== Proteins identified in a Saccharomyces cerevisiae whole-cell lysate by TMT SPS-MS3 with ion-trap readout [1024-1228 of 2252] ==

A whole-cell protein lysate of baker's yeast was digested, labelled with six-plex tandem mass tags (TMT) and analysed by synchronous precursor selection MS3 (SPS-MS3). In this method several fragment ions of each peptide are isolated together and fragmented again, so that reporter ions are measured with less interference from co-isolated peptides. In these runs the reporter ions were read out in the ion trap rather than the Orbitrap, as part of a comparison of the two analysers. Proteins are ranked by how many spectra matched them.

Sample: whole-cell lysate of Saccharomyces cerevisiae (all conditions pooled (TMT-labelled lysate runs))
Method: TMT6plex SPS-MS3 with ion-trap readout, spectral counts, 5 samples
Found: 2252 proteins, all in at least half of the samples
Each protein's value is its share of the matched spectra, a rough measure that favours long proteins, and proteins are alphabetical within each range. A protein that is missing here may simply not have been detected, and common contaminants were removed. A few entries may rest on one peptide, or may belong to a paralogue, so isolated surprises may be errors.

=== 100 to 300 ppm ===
gene name	description
ACB1	Acyl-CoA-binding protein
ACP1	Acyl carrier protein, mitochondrial
AIM2	Protein AIM2
AIM6	Altered inheritance of mitochondria protein 6
ALG12	Dol-P-Man:Man(7)GlcNAc(2)-PP-Dol alpha-1,6-mannosyltransferase
ANP1	Mannan polymerase II complex ANP1 subunit
APL5	AP-3 complex subunit delta
ARC18	Actin-related protein 2/3 complex subunit 3
ARD1	N-terminal acetyltransferase A complex catalytic subunit ARD1
ARP5	Actin-related protein 5
ATP11	Protein ATP11, mitochondrial
ATP15	ATP synthase subunit epsilon, mitochondrial
ATP20	ATP synthase subunit g, mitochondrial
BAR1	Barrierpepsin
BCH1	Protein BCH1
BLM10	Proteasome activator BLM10
BMH1	Protein BMH1
BMS1	Ribosome biogenesis protein BMS1
BOI1	BEM1-interacting protein 1
CAF20	Cap-associated protein CAF20
CAP1	F-actin-capping protein subunit alpha
CAP2	F-actin-capping protein subunit beta
CDC28	Cyclin-dependent kinase 1
CDC42	Cell division control protein 42
CDC73	Cell division control protein 73
CDS1	Phosphatidate cytidylyltransferase
CHZ1	Histone H2A.Z-specific chaperone CHZ1
CKI1	Choline kinase
COX15	Heme A synthase COX15
COX17	Cytochrome c oxidase copper chaperone
CYC7	Cytochrome c isoform 2
CYM1	Presequence protease, mitochondrial
DBP10	ATP-dependent RNA helicase DBP10
DIG1	Down-regulator of invasive growth 1
DNF2	Phospholipid-transporting ATPase DNF2
DOP1	Protein DOP1
DOS2	Protein DOS2
DRE2	Fe-S cluster assembly protein DRE2
DUT1	Deoxyuridine 5'-triphosphate nucleotidohydrolase
ELO3	Fatty acid elongase 3
ELP2	Elongator complex protein 2
END3	Actin cytoskeleton-regulatory complex protein END3
ENT2	Epsin-2
ERG12	Mevalonate kinase
ERG2	C-8 sterol isomerase ERG2
ERG26	Sterol-4-alpha-carboxylate 3-dehydrogenase ERG26, decarboxylating
ERV29	ER-derived vesicles protein ERV29
FAR8	Factor arrest protein 8
FCY1	Cytosine deaminase
FMP41	Oxaloacetate tautomerase FMP41, mitochondrial
FRA1	Putative Xaa-Pro aminopeptidase FRA1
FSH1	Family of serine hydrolases 1
GAD1	Glutamate decarboxylase
GBP2	Serine/arginine (SR)-type shuttling mRNA binding protein GBP2
GCD2	Translation initiation factor eIF2B subunit delta
GET1	Golgi to ER traffic protein 1
GGC1	Mitochondrial GTP/GDP carrier protein 1
GIM4	Prefoldin subunit 2
GIN4	Serine/threonine-protein kinase GIN4
GPA2	Guanine nucleotide-binding protein alpha-2 subunit
GPI16	GPI transamidase component GPI16
GPX2	Glutathione peroxidase-like peroxiredoxin 2
GSH1	Glutamate--cysteine ligase
GYP5	GTPase-activating protein GYP5
HEM1	5-aminolevulinate synthase, mitochondrial
HEM14	Protoporphyrinogen oxidase
HGH1	Protein HGH1
HIS6	1-(5-phosphoribosyl)-5-[(5-phosphoribosylamino)methylideneamino] imidazole-4-carboxamide isomerase
HMG2	3-hydroxy-3-methylglutaryl-coenzyme A reductase 2
HMT1	Protein arginine N-methyltransferase 1
HOM3	Aspartokinase
HXT3	Low-affinity glucose transporter HXT3
HYP2/ANB1	Eukaryotic translation initiation factor 5A-1
IMD2	Inosine-5'-monophosphate dehydrogenase 2
INP53	Polyphosphatidylinositol phosphatase INP53
KEL1	Kelch repeat-containing protein 1
KGD2	Dihydrolipoyllysine-residue succinyltransferase component of 2-oxoglutarate dehydrogenase complex, mitochondrial
LSB1	LAS seventeen-binding protein 1
LSM1	LSM1-LSM7 complex subunit LSM1
LSM2	LSM complex subunit LSM2
LSM4	LSM complex subunit LSM4
MAM33	Mitochondrial acidic protein MAM33
MAS2	Mitochondrial-processing peptidase subunit alpha
MCM3	DNA replication licensing factor MCM3
MCM5	Minichromosome maintenance protein 5
MCM6	DNA replication licensing factor MCM6
MDY2	Ubiquitin-like protein MDY2
MEU1	S-methyl-5'-thioadenosine phosphorylase
MNN1	Alpha-1,3-mannosyltransferase MNN1
MRI1	Methylthioribose-1-phosphate isomerase
MRT4	Ribosome assembly factor MRT4
MSH2	DNA mismatch repair protein MSH2
MSN5	Protein MSN5
MSS116	ATP-dependent RNA helicase MSS116, mitochondrial
MXR1	Peptide methionine sulfoxide reductase
NAM7	ATP-dependent helicase NAM7
NAP1	Nucleosome assembly protein
NAS6	Probable 26S proteasome regulatory subunit p28
NHP6B	Non-histone chromosomal protein 6B
NMT1	Glycylpeptide N-tetradecanoyltransferase
NOP12	Nucleolar protein 12
NOP9	Nucleolar protein 9
NOT5	General negative regulator of transcription subunit 5
NPA3	GPN-loop GTPase 1
NUM1	Nuclear migration protein NUM1
NUP116	Nucleoporin NUP116/NSP116
OCH1	Initiation-specific alpha-1,6-mannosyltransferase
OSH6	Oxysterol-binding protein homolog 6
OSM1	Fumarate reductase 2
OST1	Dolichyl-diphosphooligosaccharide--protein glycosyltransferase subunit 1
PAM1	Protein PAM1
PAN6	Pantoate--beta-alanine ligase
PBP4	Protein PBP4
PDR12	ATP-dependent permease PDR12
PFY1	Profilin
PIN4	RNA-binding protein PIN4
PLB1	Lysophospholipase 1
PNC1	Nicotinamidase
POL1	DNA polymerase alpha catalytic subunit A
POL5	rDNA transcriptional regulator POL5
POM152	Nucleoporin POM152
PRE1	Proteasome subunit beta type-4
PRE2	Proteasome subunit beta type-5
PST2	Protoplast secreted protein 2
PTC3	Protein phosphatase 2C homolog 3
PUF3	mRNA-binding protein PUF3
PUF4	Pumilio homology domain family member 4
PYK2	Pyruvate kinase 2
QNS1	Glutamine-dependent NAD(+) synthetase
RBD2	Rhomboid-type serine protease 2
RCK2	Serine/threonine-protein kinase RCK2
REP1	Partitioning protein REP1
RFC1	Replication factor C subunit 1
RIA1	Ribosome assembly protein 1
ROT2	Glucosidase 2 subunit alpha
RPA34	DNA-directed RNA polymerase I subunit RPA34
RPB5	DNA-directed RNA polymerases I, II, and III subunit RPABC1
RPB8	DNA-directed RNA polymerases I, II, and III subunit RPABC3
RPE1	Ribulose-phosphate 3-epimerase
RPL22B/RPL22A	Large ribosomal subunit protein eL22B
RPL26A	Large ribosomal subunit protein uL24A
RPL4B	Large ribosomal subunit protein uL4B
RPN13	26S proteasome regulatory subunit RPN13
RPO26	DNA-directed RNA polymerases I, II, and III subunit RPABC2
RPS22B	Small ribosomal subunit protein uS8B
RPS26A	Small ribosomal subunit protein eS26A
RRP15	Ribosomal RNA-processing protein 15
RRP3	ATP-dependent rRNA helicase RRP3
RSR1	Ras-related protein RSR1
RTG2	Retrograde regulation protein 2
SAM2	S-adenosylmethionine synthase 2
SBH1	Protein transport protein SBH1
SDH1	Succinate dehydrogenase [ubiquinone] flavoprotein subunit, mitochondrial
SEC3	Exocyst complex component SEC3
SEC65	Signal recognition particle subunit SEC65
SEC72	Translocation protein SEC72
SPB1	27S pre-rRNA (guanosine(2922)-2'-O)-methyltransferase
SPT15	TATA-box-binding protein
SQT1	Ribosome assembly protein SQT1
SRP14	Signal recognition particle subunit SRP14
SSF1	Ribosome biogenesis protein SSF1
SSO2	Protein SSO2
STE20	Serine/threonine-protein kinase STE20
SUB1	RNA polymerase II transcriptional coactivator SUB1
SWI3	SWI/SNF complex subunit SWI3
SWP1	Dolichyl-diphosphooligosaccharide--protein glycosyltransferase subunit SWP1
TAT1	Valine/tyrosine/tryptophan amino-acid permease 1
TDA3	Putative oxidoreductase TDA3
TDH2	Glyceraldehyde-3-phosphate dehydrogenase 2
TIM9	Mitochondrial import inner membrane translocase subunit TIM9
TOS1	Probable circularly permuted 1,3-beta-glucanase TOS1
TPK1	cAMP-dependent protein kinase type 1
TRM5	tRNA (guanine(37)-N(1))-methyltransferase
TRM9	tRNA (carboxymethyluridine(34)-5-O)-methyltransferase
TSC13	Very-long-chain enoyl-CoA reductase
TUM1	Thiosulfate sulfurtransferase TUM1
UBC13	Ubiquitin-conjugating enzyme E2 13
UBC7	Ubiquitin-conjugating enzyme E2 7
UFD1	Ubiquitin fusion degradation protein 1
UFD4	Ubiquitin fusion degradation protein 4
UTP21	U3 small nucleolar RNA-associated protein 21
UTP8	U3 small nucleolar RNA-associated protein 8
UTR2	Congo red hypersensitive protein 2
VAC14	Vacuole morphology and inheritance protein 14
VID27	Vacuolar import and degradation protein 27
VMA7	V-type proton ATPase subunit F
VOA1	V0 assembly protein 1
VPS21	Vacuolar protein sorting-associated protein 21
VTI1	t-SNARE VTI1
YAR1	Ankyrin repeat-containing protein YAR1
YCR087C-A	UPF0743 protein YCR087C-A
YDL086W	Putative carboxymethylenebutenolidase
YGR026W	Uncharacterized membrane protein YGR026W
YGR250C	Uncharacterized RNA-binding protein YGR250C
YGR266W	Uncharacterized protein YGR266W
YHI9	Uncharacterized isomerase YHI9
YIP3	Prenylated Rab acceptor 1
YJL068C	S-formylglutathione hydrolase
YJU3	Monoglyceride lipase
YML6	Large ribosomal subunit protein uL4m
YMR090W	UPF0659 protein YMR090W
YPI1	Type 1 phosphatases regulator YPI1
YPR172W	Pyridoxamine 5'-phosphate oxidase homolog
YTA12	Mitochondrial inner membrane m-AAA protease component YTA12
YTA7	ATPase histone chaperone YTA7